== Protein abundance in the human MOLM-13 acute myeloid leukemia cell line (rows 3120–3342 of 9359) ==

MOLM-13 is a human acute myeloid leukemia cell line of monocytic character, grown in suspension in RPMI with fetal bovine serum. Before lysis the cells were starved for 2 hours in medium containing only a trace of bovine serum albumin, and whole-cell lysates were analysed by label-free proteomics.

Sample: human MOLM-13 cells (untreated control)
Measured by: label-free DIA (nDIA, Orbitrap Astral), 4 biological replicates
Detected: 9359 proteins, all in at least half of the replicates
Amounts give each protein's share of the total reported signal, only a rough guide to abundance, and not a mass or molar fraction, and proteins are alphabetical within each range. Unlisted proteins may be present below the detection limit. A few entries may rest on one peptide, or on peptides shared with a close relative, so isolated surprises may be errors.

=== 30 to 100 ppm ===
Gene,Protein
ABRAXAS2,BRISC complex subunit Abraxas 2
ACOT9,"Acyl-coenzyme A thioesterase 9, mitochondrial"
ADD3,Gamma-adducin
ALG2,"Alpha-1,3/1,6-mannosyltransferase ALG2"
APAF1,Apoptotic protease-activating factor 1
APIP,Methylthioribulose-1-phosphate dehydratase
APOBR,Apolipoprotein B receptor
ARFGEF2,Brefeldin A-inhibited guanine nucleotide-exchange protein 2
ARID2,AT-rich interactive domain-containing protein 2
ARMC10,Armadillo repeat-containing protein 10
ATG4B,Cysteine protease ATG4B
ATM,Serine-protein kinase ATM
ATP6V0D2,V-type proton ATPase subunit d 2
ATXN3,Ataxin-3
BAK1,Bcl-2 homologous antagonist/killer
BCKDHA,"2-oxoisovalerate dehydrogenase subunit alpha, mitochondrial"
BCKDHB,"2-oxoisovalerate dehydrogenase subunit beta, mitochondrial"
BCKDK,Branched-chain alpha-ketoacid dehydrogenase kinase
BRAT1,Integrator complex assembly factor BRAT1
C2CD5,C2 domain-containing protein 5
CBL,E3 ubiquitin-protein ligase CBL
CD4,T-cell surface glycoprotein CD4
CDC23,Cell division cycle protein 23 homolog
CDC40,Pre-mRNA-processing factor 17
CDKAL1,Threonylcarbamoyladenosine tRNA methylthiotransferase
CENPB,Major centromere autoantigen B
CGAS,Cyclic GMP-AMP synthase
CHD8,Chromodomain-helicase-DNA-binding protein 8
CHUK,Inhibitor of nuclear factor kappa-B kinase subunit alpha
CIP2A,Protein CIP2A
CLASP2,CLIP-associating protein 2
COG4,Conserved oligomeric Golgi complex subunit 4
COMMD3,COMM domain-containing protein 3
COMMD8,COMM domain-containing protein 8
CRIP1,Cysteine-rich protein 1
CST3,Cystatin-C
DAG1,Dystroglycan 1
DBT,"Lipoamide acyltransferase component of branched-chain alpha-keto acid dehydrogenase complex, mitochondrial"
DCAF7,DDB1- and CUL4-associated factor 7
DDX20,Probable ATP-dependent RNA helicase DDX20
DDX51,ATP-dependent RNA helicase DDX51
DHODH,"Dihydroorotate dehydrogenase (quinone), mitochondrial"
DHX38,Pre-mRNA-splicing factor ATP-dependent RNA helicase PRP16
DNAJC13,DnaJ homolog subfamily C member 13
DR1,Protein Dr1
EARS2,"Nondiscriminating glutamyl-tRNA synthetase EARS2, mitochondrial"
EDC3,Enhancer of mRNA-decapping protein 3
EEF1A2,Elongation factor 1-alpha 2
EEFSEC,Selenocysteine-specific elongation factor
EI24,Etoposide-induced protein 2.4 homolog
EIF1AX,"Eukaryotic translation initiation factor 1A, X-chromosomal"
EIF2D,Eukaryotic translation initiation factor 2D
ELMO2,Engulfment and cell motility protein 2
EPS8L2,Epidermal growth factor receptor kinase substrate 8-like protein 2
ERGIC3,Endoplasmic reticulum-Golgi intermediate compartment protein 3
FKBP15,FK506-binding protein 15
FUCA1,Tissue alpha-L-fucosidase
GALNT7,N-acetylgalactosaminyltransferase 7
GBA1,Lysosomal acid glucosylceramidase
GINS2,DNA replication complex GINS protein PSF2
GOLGA8O,Golgin subfamily A member 8O
GPAT4,Glycerol-3-phosphate acyltransferase 4
GSK3B,Glycogen synthase kinase-3 beta
GTF3C2,General transcription factor 3C polypeptide 2
GTF3C4,General transcription factor 3C polypeptide 4
HAGH,"Hydroxyacylglutathione hydrolase, mitochondrial"
HCFC2,Host cell factor 2
HDHD2,Haloacid dehalogenase-like hydrolase domain-containing protein 2
HECTD1,E3 ubiquitin-protein ligase HECTD1
HECTD4,Probable E3 ubiquitin-protein ligase HECTD4
HSP90AA4P,Putative heat shock protein HSP 90-alpha A4
IDH3G,"Isocitrate dehydrogenase [NAD] subunit gamma, mitochondrial"
INTS3,Integrator complex subunit 3
IPO11,Importin-11
IREB2,Iron-responsive element-binding protein 2
ITGA4,Integrin alpha-4
KIF15,Kinesin-like protein KIF15
KIF22,Kinesin-like protein KIF22
LARS2,"Leucine--tRNA ligase, mitochondrial"
LIN7A,Protein lin-7 homolog A
LRBA,Lipopolysaccharide-responsive and beige-like anchor protein
LRRC57,Leucine-rich repeat-containing protein 57
LYSMD2,LysM and putative peptidoglycan-binding domain-containing protein 2
MED1,Mediator of RNA polymerase II transcription subunit 1
MED23,Mediator of RNA polymerase II transcription subunit 23
MED24,Mediator of RNA polymerase II transcription subunit 24
METTL3,N(6)-adenosine-methyltransferase catalytic subunit METTL3
MFSD10,Major facilitator superfamily domain-containing protein 10
MIA3,Transport and Golgi organization protein 1 homolog
MLH1,DNA mismatch repair protein Mlh1
MLKL,Mixed lineage kinase domain-like protein
MMGT1,ER membrane protein complex subunit 5
MRPS11,Small ribosomal subunit protein uS11m
MRPS12,Small ribosomal subunit protein uS12m
MRPS18B,Small ribosomal subunit protein mS40
MRPS26,Small ribosomal subunit protein mS26
MSTO1,Protein misato homolog 1
MT-CO1,Cytochrome c oxidase subunit 1
MT-ND2,NADH-ubiquinone oxidoreductase chain 2
MTA3,Metastasis-associated protein MTA3
MYD88,Myeloid differentiation primary response protein MyD88
NAA40,N-alpha-acetyltransferase 40
NACC1,Nucleus accumbens-associated protein 1
NAGA,Alpha-N-acetylgalactosaminidase
NARS2,Asparaginyl-tRNA synthetase
NCK2,Cytoplasmic protein NCK2
NDRG2,Protein NDRG2
NDUFA3,NADH dehydrogenase [ubiquinone] 1 alpha subcomplex subunit 3
NHLRC2,NHL repeat-containing protein 2
NLE1,Notchless protein homolog 1
NQO2,Ribosyldihydronicotinamide dehydrogenase [quinone]
NUP58,Nucleoporin p58/p45
OARD1,ADP-ribose glycohydrolase OARD1
OGFOD1,Prolyl 3-hydroxylase OGFOD1
ORC3,Origin recognition complex subunit 3
OXR1,Oxidation resistance protein 1
OXSM,"3-oxoacyl-[acyl-carrier-protein] synthase, mitochondrial"
PAPSS2,Bifunctional 3'-phosphoadenosine 5'-phosphosulfate synthase 2
PDZD7,PDZ domain-containing protein 7
PELO,Protein pelota homolog
PEX11B,Peroxisomal membrane protein 11B
PIGK,GPI-anchor transamidase
PIK3R1,Phosphatidylinositol 3-kinase regulatory subunit alpha
POLA2,DNA polymerase alpha subunit B
POLR1F,DNA-directed RNA polymerase I subunit RPA43
POLRMT,"DNA-directed RNA polymerase, mitochondrial"
POMP,Proteasome maturation protein
POP7,Ribonuclease P protein subunit p20
PPIF,"Peptidyl-prolyl cis-trans isomerase F, mitochondrial"
PPM1A,Protein phosphatase 1A
PPP2R1B,Serine/threonine-protein phosphatase 2A 65 kDa regulatory subunit A beta isoform
PPP2R2D,Serine/threonine-protein phosphatase 2A 55 kDa regulatory subunit B delta isoform
PPP2R5D,Serine/threonine-protein phosphatase 2A 56 kDa regulatory subunit delta isoform
PPWD1,Peptidylprolyl isomerase domain and WD repeat-containing protein 1
PREB,Guanine nucleotide-exchange factor SEC12
PSMB10,Proteasome subunit beta type-10
PSMG3,Proteasome assembly chaperone 3
PTP4A2,Protein tyrosine phosphatase type IVA 2
PTPN12,Tyrosine-protein phosphatase non-receptor type 12
PUM2,Pumilio homolog 2
RAB3GAP1,Rab3 GTPase-activating protein catalytic subunit
RABGEF1,Rab5 GDP/GTP exchange factor
RARS2,"Probable arginine--tRNA ligase, mitochondrial"
RASA1,Ras GTPase-activating protein 1
RBBP9,Serine hydrolase RBBP9
RBM19,Probable RNA-binding protein 19
RBM33,RNA-binding protein 33
RFX1,MHC class II regulatory factor RFX1
RIOX1,Ribosomal oxygenase 1
RIOX2,Ribosomal oxygenase 2
RMDN3,Regulator of microtubule dynamics protein 3
RNF114,E3 ubiquitin-protein ligase RNF114
RNF181,E3 ubiquitin-protein ligase RNF181
ROCK2,Rho-associated protein kinase 2
RPS6KA1,Ribosomal protein S6 kinase alpha-1
RPS6KA2,Ribosomal protein S6 kinase alpha-2
RPS6KB1,Ribosomal protein S6 kinase beta-1
RTF2,Replication termination factor 2
SCAF11,Protein SCAF11
SCLY,Selenocysteine lyase
SEC24B,Protein transport protein Sec24B
SERPINB10,Serpin B10
SHPK,Sedoheptulokinase
SLC25A19,Mitochondrial thiamine pyrophosphate carrier
SLC27A4,Long-chain fatty acid transport protein 4
SMPD4,Sphingomyelin phosphodiesterase 4
SPTLC2,Serine palmitoyltransferase 2
SSR3,Translocon-associated protein subunit gamma
STAM,Signal transducing adapter molecule 1
STK38,Serine/threonine-protein kinase 38
SYAP1,Synapse-associated protein 1
TACO1,Translational activator of cytochrome c oxidase 1
TAOK1,Serine/threonine-protein kinase TAO1
TAP1,Antigen peptide transporter 1
TBC1D13,TBC1 domain family member 13
TBC1D23,TBC1 domain family member 23
TBC1D9B,TBC1 domain family member 9B
TBK1,Serine/threonine-protein kinase TBK1
TELO2,Telomere length regulation protein TEL2 homolog
TERF2IP,Telomeric repeat-binding factor 2-interacting protein 1
TEX264,Testis-expressed protein 264
THUMPD3,tRNA (guanine(6)-N(2))-methyltransferase THUMP3
TIGAR,"Fructose-2,6-bisphosphatase TIGAR"
TIMM23,Mitochondrial import inner membrane translocase subunit Tim23
TIMM8A,Mitochondrial import inner membrane translocase subunit Tim8 A
TIMM9,Mitochondrial import inner membrane translocase subunit Tim9
TMEM201,Transmembrane protein 201
TMEM65,Transmembrane protein 65
TMEM87A,Transmembrane protein 87A
TPMT,Thiopurine S-methyltransferase
TRADD,Tumor necrosis factor receptor type 1-associated DEATH domain protein
TRAPPC2L,Trafficking protein particle complex subunit 2-like protein
TRMT1L,tRNA (guanine(27)-N(2))-dimethyltransferase
TRRAP,Transformation/transcription domain-associated protein
TSPAN13,Tetraspanin-13
TTK,Dual specificity protein kinase TTK
UBAC2,Ubiquitin-associated domain-containing protein 2
UBE2A,Ubiquitin-conjugating enzyme E2 A
UBE4B,Ubiquitin conjugation factor E4 B
UBFD1,Ubiquitin domain-containing protein UBFD1
UBXN4,UBX domain-containing protein 4
UBXN7,UBX domain-containing protein 7
UNG,Uracil-DNA glycosylase
UQCRH,"Cytochrome b-c1 complex subunit 6, mitochondrial"
URB1,Nucleolar pre-ribosomal-associated protein 1
USP19,Ubiquitin carboxyl-terminal hydrolase 19
USP9X,Ubiquitin carboxyl-terminal hydrolase 9X
UTP25,U3 small nucleolar RNA-associated protein 25 homolog
VAPB,Vesicle-associated membrane protein-associated protein B/C
VAV2,Guanine nucleotide exchange factor VAV2
VIRMA,Protein virilizer homolog
VPS33A,Vacuolar protein sorting-associated protein 33A
VPS33B,Vacuolar protein sorting-associated protein 33B
VWA8,von Willebrand factor A domain-containing protein 8
WAC,WW domain-containing adapter protein with coiled-coil
WASF3,Actin-binding protein WASF3
WDR70,WD repeat-containing protein 70
WDR91,WD repeat-containing protein 91
WTAP,Pre-mRNA-splicing regulator WTAP
XPNPEP3,Xaa-Pro aminopeptidase 3
ZC3HC1,Zinc finger C3HC-type protein 1
ZCCHC8,Zinc finger CCHC domain-containing protein 8
ZNF675,Zinc finger protein 675